# Timd2, T-cell immunoglobulin and mucin domain-containing protein 2 in Mus musculus [Q8R183]

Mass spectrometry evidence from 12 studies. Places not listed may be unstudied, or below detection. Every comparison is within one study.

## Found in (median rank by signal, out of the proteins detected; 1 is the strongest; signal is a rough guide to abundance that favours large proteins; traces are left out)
morula; no. 860 of 2400 (4 studies, 120 to 1100)
8-cell embryo; no. 1300 of 3900 (2 studies, 700 to 1800)
blastocyst; no. 1600 of 4300 (4 studies, 710 to 2300)
liver; no. 3800 of 7200 (4 studies, 2300 to 5100)

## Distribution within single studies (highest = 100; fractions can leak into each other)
morula 100, blastocyst 80, 8-cell embryo 42, 4-cell embryo 14, down to late 2-cell embryo 7

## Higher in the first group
mouse oocytes and preimplantation embryos; 8-cell embryo vs 4-cell embryo: 3.1-fold (n=3)
blastocysts from C57BL/6J female x PWK/PhJ male mice, cultured in vitro from 8-cell embryos vs full-grown oocytes of C57BL/6J female mice; blastocyst vs full-grown oocyte: quantified only in Blastocyst (n=2)
mouse oocytes and preimplantation embryos; morula vs 8-cell embryo: 2.1-fold (n=3)

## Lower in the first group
splenic follicular B cells from mice, sorted and activated in culture with anti-IgM and IL-4 for 24 h; Myc knockout vs control: quantified only in Control (n=3)
primary hepatocytes isolated from liver of adult male C57BL/6NTac mice and 2D-cultured vs liver of adult male C57BL/6NTac mice; 24 h 2D culture of primary hepatocytes vs whole liver: 3.2-fold (n=8)